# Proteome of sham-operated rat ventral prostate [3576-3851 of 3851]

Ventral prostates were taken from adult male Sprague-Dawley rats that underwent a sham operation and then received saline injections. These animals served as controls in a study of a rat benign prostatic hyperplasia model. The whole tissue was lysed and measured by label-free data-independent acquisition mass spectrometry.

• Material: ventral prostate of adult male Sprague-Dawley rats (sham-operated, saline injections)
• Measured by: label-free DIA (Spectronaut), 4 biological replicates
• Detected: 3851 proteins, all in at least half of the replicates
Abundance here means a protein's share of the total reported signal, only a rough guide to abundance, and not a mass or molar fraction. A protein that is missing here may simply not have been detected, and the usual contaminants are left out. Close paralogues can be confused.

• Dennd3 (DENN domain containing 3)  0.88 ppm
• Coch (Cochlin)  0.87 ppm
• Srbd1 (S1 RNA-binding domain-containing protein 1)  0.87 ppm
• Ankle2 (Ankyrin repeat and LEM domain-containing protein 2)  0.87 ppm
• Gpx7 (Glutathione peroxidase)  0.87 ppm
• C6 (Complement component C6)  0.87 ppm
• Mettl3 (mRNA m(6)A methyltransferase)  0.87 ppm
• Sh3bp1 (SH3 domain-binding protein 1)  0.86 ppm
• Marchf6 (E3 ubiquitin-protein ligase MARCHF6)  0.86 ppm
• Gucy1b1 (Guanylate cyclase soluble subunit beta-1)  0.86 ppm
• Cdh11 (Cadherin 11)  0.86 ppm
• Ric1 (Protein RIC1 homolog)  0.86 ppm
• Lipt1 (Lipoyl amidotransferase LIPT1, mitochondrial)  0.86 ppm
• Bltp1 (Bridge-like lipid transfer protein family member 1)  0.86 ppm
• Rngtt (mRNA-capping enzyme)  0.85 ppm
• Kif3c (Kinesin-like protein KIF3C)  0.85 ppm
• Enpep (Glutamyl aminopeptidase)  0.84 ppm
• Rfc2 (Replication factor C subunit 2)  0.84 ppm
• Snrnp40 (U5 small nuclear ribonucleoprotein 40 kDa protein)  0.84 ppm
• Mib1 (E3 ubiquitin-protein ligase MIB1)  0.84 ppm
• Vps50 (Syndetin)  0.83 ppm
• Sntb1 (Beta-1-syntrophin)  0.83 ppm
• Atxn2 (Ataxin 2)  0.82 ppm
• Ugt2b34 (UDP-glucuronosyltransferase)  0.82 ppm
• Rprd2 (Regulation of nuclear pre-mRNA domain containing 2)  0.82 ppm
• Irf3 (Interferon regulatory factor 3)  0.82 ppm
• Ncor2 (Nuclear receptor co-repressor 2)  0.82 ppm
• Tnfrsf21 (Tumor necrosis factor receptor superfamily member 21)  0.82 ppm
• Med10 (Mediator of RNA polymerase II transcription subunit 10)  0.81 ppm
• Etnk1 (ethanolamine kinase)  0.81 ppm
• Ndufaf5 (Arginine-hydroxylase NDUFAF5, mitochondrial)  0.81 ppm
• Trappc6b (Trafficking protein particle complex subunit 6B)  0.8 ppm
• Polr1b (DNA-directed RNA polymerase I subunit RPA2)  0.79 ppm
• Tcn2 (Transcobalamin-2)  0.79 ppm
• Bod1 (Biorientation of chromosomes in cell division protein 1)  0.79 ppm
• Myo1b (Unconventional myosin-Ib)  0.79 ppm
• Trio (Triple functional domain protein)  0.78 ppm
• Ift122 (Intraflagellar transport protein 122 homolog)  0.78 ppm
• Dhx8 (ATP-dependent RNA helicase DHX8)  0.78 ppm
• M0RAT6  0.78 ppm
• Gpkow (G-patch domain and KOW motifs-containing protein)  0.78 ppm
• Map1a (Microtubule-associated protein 1A)  0.77 ppm
• App (Amyloid-beta precursor protein)  0.77 ppm
• Arrb1 (Beta-arrestin-1)  0.77 ppm
• Prkd2 (Serine/threonine-protein kinase D2)  0.76 ppm
• Abhd2 (Monoacylglycerol lipase ABHD2)  0.76 ppm
• Ddx31 (ATP-dependent RNA helicase)  0.76 ppm
• Synj1 (Synaptojanin-1)  0.76 ppm
• Gfm2 (Ribosome-releasing factor 2, mitochondrial)  0.75 ppm
• Ppp1r12c (Protein phosphatase 1 regulatory subunit)  0.75 ppm
• Hgh1 (Protein HGH1 homolog)  0.75 ppm
• Tbc1d5 (TBC1 domain family member 5)  0.75 ppm
• Rcor3 (Rcor3 protein)  0.75 ppm
• Armh3 (Armadillo-like helical domain containing 3)  0.75 ppm
• Sik2 (non-specific serine/threonine protein kinase)  0.75 ppm
• Sos1 (SOS Ras/Rac guanine nucleotide exchange factor 1)  0.74 ppm
• Wdr70 (WD repeat-containing protein 70)  0.74 ppm
• Bltp3b (Bridge-like lipid transfer protein family member 3B)  0.74 ppm
• Hmg20a (High mobility group protein 20A)  0.74 ppm
• Akt1 (RAC-alpha serine/threonine-protein kinase)  0.74 ppm
• Camlg (Guided entry of tail-anchored proteins factor CAMLG)  0.74 ppm
• Dcp1a (5'-(N(7)-methylguanosine 5'-triphospho)-[mRNA] hydrolase)  0.74 ppm
• Ylpm1 (YLP motif-containing protein 1)  0.73 ppm
• Ranbp6 (Ran-binding protein 6)  0.73 ppm
• Zfr (Zinc finger RNA-binding protein)  0.73 ppm
• F12 (Coagulation factor XII)  0.73 ppm
• Trmt5 (tRNA (guanine(37)-N1)-methyltransferase)  0.72 ppm
• Gtf3c2 (General transcription factor 3C polypeptide 2)  0.72 ppm
• Fcho2 (F-BAR domain only protein 2)  0.72 ppm
• Actr10 (Actin-related protein 10)  0.71 ppm
• Tmx1 (Thioredoxin-related transmembrane protein 1)  0.71 ppm
• Arhgef37 (Rho guanine nucleotide exchange factor 37)  0.71 ppm
• D3ZTR1  0.71 ppm
• Q7TP46 (Follistatin-related protein 1)  0.71 ppm
• D3ZIV8  0.7 ppm
• Kptn (Kaptin (Actin binding protein) (Predicted), isoform CRA_a)  0.7 ppm
• Bmpr2 (receptor protein serine/threonine kinase)  0.7 ppm
• Cdk7 (Cyclin-dependent kinase 7)  0.7 ppm
• Bcl2l2 (Bcl-2-like protein 2)  0.7 ppm
• Ap4e1 (AP-4 complex subunit epsilon)  0.7 ppm
• Zfp280c (Zinc finger protein 280C)  0.69 ppm
• Apbb1ip (Amyloid beta A4 precursor protein-binding family B member 1-interacting protein)  0.69 ppm
• Virma (Vir like m6A methyltransferase associated)  0.69 ppm
• Inpp5b (Type II inositol 1,4,5-trisphosphate 5-phosphatase)  0.69 ppm
• Parp8 (Poly [ADP-ribose] polymerase)  0.69 ppm
• D3ZWW5  0.69 ppm
• Trpc4ap (Trpc4ap protein)  0.69 ppm
• Epha2 (Ephrin type-A receptor 2)  0.69 ppm
• Tnc (Tenascin)  0.69 ppm
• Tsc1 (Hamartin)  0.69 ppm
• Abhd4 ((Lyso)-N-acylphosphatidylethanolamine lipase)  0.68 ppm
• Upp1 (Uridine phosphorylase)  0.68 ppm
• Xpo6 (Exportin-6)  0.68 ppm
• Abcb10 (ATP-binding cassette sub-family B member 10, mitochondrial)  0.67 ppm
• Crppa (D-ribitol-5-phosphate cytidylyltransferase)  0.67 ppm
• Pla2g4a (Cytosolic phospholipase A2)  0.67 ppm
• Smarcc1 (SWI/SNF related, matrix associated, actin dependent regulator of chromatin, subfamily c, member 1)  0.66 ppm
• Ralgdsl2 (Ral guanine nucleotide dissociation stimulator like 2)  0.66 ppm
• Eno3 (Beta-enolase)  0.66 ppm
• Gtf2a2 (Transcription initiation factor IIA subunit 2)  0.66 ppm
• Dock2 (Dedicator of cytokinesis 2)  0.65 ppm
• Chm (Rab proteins geranylgeranyltransferase component A)  0.65 ppm
• Plekhf2 (Pleckstrin homology domain-containing family F member 2)  0.64 ppm
• B3gat3 (Galactosylgalactosylxylosylprotein 3-beta-glucuronosyltransferase)  0.64 ppm
• Pals2 (Protein associated with LIN7 2, MAGUK p55 family member)  0.63 ppm
• LOC134478918 (DEXD/H-box helicase 60)  0.63 ppm
• Ppfia1 (PTPRF interacting protein alpha 1)  0.63 ppm
• Med16 (Mediator of RNA polymerase II transcription subunit 16)  0.63 ppm
• Rictor (RPTOR independent companion of MTOR, complex 2)  0.62 ppm
• Rbm5 (RNA-binding protein 5)  0.62 ppm
• Acrbp (Acrosin-binding protein)  0.62 ppm
• Ppfibp1 (PPFIA binding protein 1)  0.61 ppm
• Irf9 (Interferon regulatory factor 9)  0.61 ppm
• Tut7 (RNA uridylyltransferase)  0.61 ppm
• Smcr8 (SMCR8-C9orf72 complex subunit)  0.61 ppm
• Col3a1 (Collagen alpha-1(III) chain)  0.61 ppm
• Cnnm3 (Metal transporter)  0.6 ppm
• Znrd2 (Zinc ribbon domain containing 2)  0.6 ppm
• Mbd2 (Mbd2 protein)  0.6 ppm
• Kti12 (Protein KTI12 homolog)  0.6 ppm
• Klc3 (Kinesin light chain 3)  0.6 ppm
• Znfx1 (NFX1-type zinc finger-containing protein 1)  0.6 ppm
• Slc38a1 (Sodium-coupled neutral amino acid symporter 1)  0.59 ppm
• Gk (Glycerol kinase)  0.59 ppm
• Arhgap5 (Rho GTPase-activating protein 5)  0.59 ppm
• D3ZUM7  0.59 ppm
• Prrc2b (Proline-rich coiled-coil 2B)  0.58 ppm
• Igf2bp1 (Insulin-like growth factor 2 mRNA-binding protein 1)  0.58 ppm
• Ppip5k2 (Inositol hexakisphosphate and diphosphoinositol-pentakisphosphate kinase)  0.58 ppm
• Phf14 (PHD finger protein 14)  0.57 ppm
• Specc1l (Cytospin-A)  0.57 ppm
• Q9JMA8  0.57 ppm
• Trmt61a (tRNA (adenine(58)-N(1))-methyltransferase catalytic subunit TRMT61A)  0.57 ppm
• Slc16a4 (Monocarboxylate transporter 5)  0.56 ppm
• Fxr2 (Fxr2 protein)  0.56 ppm
• Rai14 (Ankycorbin)  0.55 ppm
• Ddx49 (Probable ATP-dependent RNA helicase DDX49)  0.55 ppm
• Xpnpep3 (Xaa-Pro aminopeptidase 3)  0.55 ppm
• Med15 (Mediator of RNA polymerase II transcription subunit 15)  0.55 ppm
• Coa3 (Cytochrome c oxidase assembly factor 3)  0.54 ppm
• Zyg11b (Zyg-11 family member B, cell cycle regulator)  0.54 ppm
• Mecp2 (Methyl-CpG-binding protein 2)  0.54 ppm
• Ivns1abp (Influenza virus NS1A binding protein)  0.53 ppm
• Utp18 (UTP18 small subunit processome component)  0.53 ppm
• Mrps15 (Small ribosomal subunit protein uS15m)  0.53 ppm
• Pex11b (Peroxisomal biogenesis factor 11 beta)  0.52 ppm
• Bmal1 (Basic helix-loop-helix ARNT-like protein 1)  0.52 ppm
• Akap17a (LOC288526 protein)  0.51 ppm
• Aldh5a1 (Succinate-semialdehyde dehydrogenase, mitochondrial)  0.51 ppm
• Sgcb (Beta-sarcoglycan)  0.5 ppm
• Pom121 (Nuclear envelope pore membrane protein POM 121)  0.5 ppm
• Mrpl27 (Mitochondrial ribosomal protein L27)  0.49 ppm
• Saa4 (Hermansky-Pudlak syndrome 5 protein homolog)  0.49 ppm
• Gxylt1 (Glucoside xylosyltransferase 1)  0.49 ppm
• Ptpn2 (Tyrosine-protein phosphatase non-receptor type 2)  0.49 ppm
• Parp10 (Poly [ADP-ribose] polymerase)  0.49 ppm
• Zng1 (Zinc-regulated GTPase metalloprotein activator 1)  0.49 ppm
• Hspbap1 (HSPB1-associated protein 1)  0.49 ppm
• Slc2a4 (Solute carrier family 2, facilitated glucose transporter member 4)  0.49 ppm
• Mcm5 (DNA replication licensing factor MCM5)  0.48 ppm
• Ifit1 (Interferon-induced protein with tetratricopeptide repeats 1)  0.48 ppm
• Aars2 (Alanine--tRNA ligase, mitochondrial)  0.48 ppm
• Wdr47 (WD repeat domain 47)  0.48 ppm
• Ehbp1l1 (EH domain binding protein 1-like 1)  0.47 ppm
• Pip4p2 (Type 2 phosphatidylinositol 4,5-bisphosphate 4-phosphatase)  0.47 ppm
• Pgghg (Protein-glucosylgalactosylhydroxylysine glucosidase)  0.47 ppm
• Pcbp3 (Poly(RC) binding protein 3)  0.47 ppm
• Ppp4r3b (Protein phosphatase 4, regulatory subunit 3B)  0.47 ppm
• D4A0L1  0.46 ppm
• Oasl (2'-5'-oligoadenylate synthase-like protein 1)  0.46 ppm
• Tubgcp3 (Tubulin gamma complex component 3)  0.46 ppm
• Evpl (Envoplakin)  0.46 ppm
• Miga2 (Mitoguardin 2)  0.45 ppm
• Fggy (FGGY carbohydrate kinase domain-containing protein)  0.43 ppm
• Lipj (Lipase)  0.42 ppm
• Gar1 (H/ACA ribonucleoprotein complex subunit 1)  0.42 ppm
• Klc4 (Kinesin light chain 4)  0.42 ppm
• Wnk2 (non-specific serine/threonine protein kinase)  0.41 ppm
• Tdrd3 (Tudor domain-containing protein 3)  0.41 ppm
• Slc8a1 (Sodium/calcium exchanger 1)  0.41 ppm
• Rdh11 (NADP-retinol dehydrogenase)  0.41 ppm
• Mcc (MCC regulator of WNT signaling pathway)  0.41 ppm
• Aftph (Aftiphilin)  0.4 ppm
• Rps6ka5 (non-specific serine/threonine protein kinase)  0.4 ppm
• Kif21a (Kinesin-like protein KIF21A)  0.4 ppm
• Wdr91 (WD repeat-containing protein 91)  0.4 ppm
• Fhip1b (FHF complex subunit HOOK-interacting protein 1B)  0.4 ppm
• Eral1 (GTPase Era, mitochondrial)  0.39 ppm
• Otud6b (ubiquitinyl hydrolase 1)  0.39 ppm
• Cyp4f17 (Cytochrome P450, family 4, subfamily f, polypeptide 39)  0.39 ppm
• Zcchc8 (Zinc finger CCHC domain-containing protein 8)  0.38 ppm
• Gimap1 (GIMAP1)  0.38 ppm
• Ptprj (protein-tyrosine-phosphatase)  0.38 ppm
• Tex10 (Testis expressed 10)  0.38 ppm
• Kbtbd8 (Kelch repeat and BTB domain-containing protein 8)  0.37 ppm
• Eif2ak4 (eIF-2-alpha kinase GCN2)  0.37 ppm
• Klhl9 (Kelch-like 9 (Drosophila))  0.37 ppm
• Syn2 (Synapsin-2)  0.37 ppm
• Erbin (Erbb2 interacting protein)  0.37 ppm
• Ssu72 (RNA polymerase II subunit A C-terminal domain phosphatase SSU72)  0.36 ppm
• Enah (Protein enabled homolog)  0.35 ppm
• Dgka (Diacylglycerol kinase alpha)  0.35 ppm
• Sgk3 (Serine/threonine-protein kinase Sgk3)  0.35 ppm
• Rab28 (Ras-related protein Rab-28)  0.34 ppm
• Ankrd52 (Ankyrin repeat domain 52)  0.34 ppm
• Abca8a (ATP-binding cassette, subfamily A (ABC1), member 8a)  0.34 ppm
• Smyd3 (Histone-lysine N-methyltransferase SMYD3)  0.34 ppm
• Pradc1 (Protease-associated domain-containing protein 1)  0.33 ppm
• Mpo (Myeloperoxidase)  0.33 ppm
• Fmnl3 (Formin-like 3)  0.33 ppm
• Tfrc (Transferrin receptor protein 1)  0.32 ppm
• Omp (Olfactory marker protein)  0.32 ppm
• Ass1 (Argininosuccinate synthase)  0.32 ppm
• B0BN65  0.31 ppm
• Spon1 (Spondin-1)  0.31 ppm
• Fmnl1 (Formin-like 1)  0.31 ppm
• Efhd1 (EF-hand domain family, member D1)  0.3 ppm
• Parg (Poly(ADP-ribose) glycohydrolase)  0.3 ppm
• Neo1 (Neogenin)  0.29 ppm
• Lrrc41 (Leucine-rich repeat-containing protein 41)  0.29 ppm
• Stap2 (Signal-transducing adaptor protein 2)  0.29 ppm
• Wtap (Pre-mRNA-splicing regulator WTAP)  0.29 ppm
• Hmgcs2 (Hydroxymethylglutaryl-CoA synthase, mitochondrial)  0.29 ppm
• Arhgap18 (Rho GTPase-activating protein 18)  0.29 ppm
• Usp40 (Ubiquitin carboxyl-terminal hydrolase 40)  0.28 ppm
• Map3k6 (mitogen-activated protein kinase kinase kinase)  0.28 ppm
• Ercc1 (ERCC excision repair 1, endonuclease non-catalytic subunit)  0.28 ppm
• Blzf1 (Golgin-45)  0.27 ppm
• Asap1 (Arf-GAP with SH3 domain, ANK repeat and PH domain-containing protein 1)  0.27 ppm
• Ina (Alpha-internexin)  0.27 ppm
• B1WC70  0.26 ppm
• Grwd1 (Glutamate-rich WD repeat-containing protein 1)  0.26 ppm
• Ep400 (E1A-binding protein p400)  0.26 ppm
• Plekha5 (Pleckstrin homology domain containing A5)  0.25 ppm
• Hck (Tyrosine-protein kinase HCK)  0.25 ppm
• Plau (Urokinase-type plasminogen activator)  0.25 ppm
• Fchsd2 (F-BAR and double SH3 domains protein 2)  0.25 ppm
• Dnajb14 (DnaJ homolog subfamily B member 14)  0.24 ppm
• Mrps30 (Mitochondrial ribosomal protein S30)  0.24 ppm
• Ifit2 (Interferon-induced protein with tetratricopeptide repeats 2)  0.24 ppm
• Arhgef12 (Rho guanine nucleotide exchange factor 12)  0.23 ppm
• Trim5 (Tripartite motif-containing 5)  0.23 ppm
• Pygl (Glycogen phosphorylase, liver form)  0.23 ppm
• Ifit1bl (Interferon-induced protein with tetratricopeptide repeats 1B-like)  0.22 ppm
• Inpp4a (Inositol polyphosphate-4-phosphatase type I A)  0.22 ppm
• Cbl (E3 ubiquitin-protein ligase CBL)  0.21 ppm
• Map3k5 (mitogen-activated protein kinase kinase kinase)  0.2 ppm
• Anapc5 (Anaphase-promoting complex subunit 5)  0.2 ppm
• Rpp40 (Ribonuclease P protein subunit p40)  0.2 ppm
• Arhgef4 (Rho guanine nucleotide exchange factor 4)  0.19 ppm
• Arhgap35 (Rho GTPase-activating protein 35)  0.18 ppm
• Crym (Ketimine reductase mu-crystallin)  0.18 ppm
• M0R5R3  0.18 ppm
• Oas3 (2'-5'-oligoadenylate synthase 3)  0.17 ppm
• Sin3a (Paired amphipathic helix protein Sin3a)  0.15 ppm
• Nbeal1 (Neurobeachin-like 1)  0.14 ppm
• Dpcd (Protein DPCD)  0.13 ppm
• Padi2 (Protein-arginine deiminase type-2)  0.12 ppm
• Cyfip2 (Cytoplasmic FMR1-interacting protein)  0.12 ppm
• Ralgapa1 (Ral GTPase-activating protein subunit alpha-1)  0.11 ppm
• Tacc2 (Transforming, acidic coiled-coil containing protein 2)  0.11 ppm
• Casp2 (Caspase-2)  0.11 ppm
• Plcg1 (1-phosphatidylinositol 4,5-bisphosphate phosphodiesterase gamma-1)  0.1 ppm
• Zmynd8 (Zinc finger, MYND-type containing 8)  0.097 ppm
• Morc3 (MORC family CW-type zinc finger 3)  0.097 ppm
• Itgam (Integrin subunit alpha D)  0.097 ppm
• Lad1 (Ladinin 1)  0.076 ppm
• Nfkbib (NF-kappa-B inhibitor beta)  0.072 ppm
• Lrch4 (Leucine-rich repeat and calponin homology domain-containing protein 4)  0.063 ppm
• Q5U2Z4  0.06 ppm
• Ankrd17 (Ankyrin repeat domain-containing protein 17)  0.049 ppm
• Rock2 (Rho-associated protein kinase 2)  0.031 ppm
• Traf7 (E3 ubiquitin-protein ligase TRAF7)  0.023 ppm
• Wdtc1 (WD and tetratricopeptide repeats protein 1)  0.022 ppm
• Oxa1l (OXA1L, mitochondrial inner membrane protein)  0.02 ppm
• Abr (Active breakpoint cluster region-related protein)  0.018 ppm